Large ribosomal subunit protein bL12 (rplL), Lactococcus lactis

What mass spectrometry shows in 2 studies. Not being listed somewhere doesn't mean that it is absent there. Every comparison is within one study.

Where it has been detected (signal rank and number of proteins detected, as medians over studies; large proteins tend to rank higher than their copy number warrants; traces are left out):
cultured cells; rank 35 of 890 (1 study)
cultured cells; rank 180 of 1000 (1 study)

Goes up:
pH 8 vs pH 6 [Lactococcus lactis subsp. lactis biovar diacetylactis FM03 cells from lactose-limited chemostats]: 2.6× (n=4)